# assimilatory sulfite reductase (ferredoxin) (LOC123139035), Triticum aestivum

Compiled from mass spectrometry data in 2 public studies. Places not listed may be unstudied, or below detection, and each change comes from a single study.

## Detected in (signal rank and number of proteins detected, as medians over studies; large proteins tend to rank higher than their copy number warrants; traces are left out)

* root [#400 of 6100 (1 study)]
* leaf [#1500 of 4100 (1 study)]

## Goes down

* drought (20% PEG-6000, 8 days) vs control — leaves of hydroponically grown wheat seedlings (cultivar Leningradskaya 6) — 1.4-fold (n=3)